Protein isy-1 (isy-1) in Caenorhabditis elegans

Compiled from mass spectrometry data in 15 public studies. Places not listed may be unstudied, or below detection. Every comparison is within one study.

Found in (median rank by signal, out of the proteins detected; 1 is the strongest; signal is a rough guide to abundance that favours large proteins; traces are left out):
- gonad | #1200 of 2500 (1 study)
- young adult | #2000 of 5200 (2 studies, 1600 to 2300)
- whole organism | #2000 of 4800 (4 studies, 1600 to 3200)
- L4 larva | #2700 of 6000 (1 study)
- whole animal | #2800 of 5200 (2 studies, 2700 to 2800)
- whole body | #2800 of 5100 (4 studies, 2300 to 3000)

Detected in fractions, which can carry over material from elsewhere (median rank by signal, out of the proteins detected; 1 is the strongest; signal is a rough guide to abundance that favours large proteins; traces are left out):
- L4 larva, mitochondria | #1500 of 5900 (1 study)

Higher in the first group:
- day 5 vs day 1 of adulthood, wild type, in whole adult C. elegans worms: 2.6-fold (n=4)
- day 15 vs day 1 of adulthood, wild type, in whole adult C. elegans worms: 1.7-fold (n=4)
- daf-2(e1370) vs wild type, both at day 15 of adulthood, in whole adult C. elegans worms: 1.7-fold (n=4)

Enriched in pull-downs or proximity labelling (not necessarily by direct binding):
- Sip1 pull-down vs pre-immune serum control, at 20 °C, in antiserum co-immunoprecipitations from lysate of mixed-stage Caenorhabditis elegans worms: quantified only in Sip1 20 °C (n=3)
- UV-crosslinked vs non-crosslinked oligo(dT) capture, wild type, in oligo(dT) pull-downs from young adult wild-type Caenorhabditis elegans worms: quantified only in WT crosslinked (n=2)
- UV-crosslinked vs non-crosslinked oligo(dT) capture, vhl-1(ok161) mutant, in oligo(dT) pull-downs from young adult vhl-1(ok161) mutant Caenorhabditis elegans worms: 61-fold (n=2)

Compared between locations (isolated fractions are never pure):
- gonad vs intestine, tissue pooled from five worms, in Caenorhabditis elegans: 5-fold higher (n=4)